# I1JK48 GrpE protein homolog, Glycine max

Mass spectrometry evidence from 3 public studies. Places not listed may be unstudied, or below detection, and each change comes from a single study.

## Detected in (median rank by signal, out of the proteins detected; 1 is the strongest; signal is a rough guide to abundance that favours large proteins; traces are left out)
leaf | no. 880 of 1800 (1 study)
seed | no. 1600 of 3500 (1 study)
alternative protein food | no. 2700 of 4300 (1 study)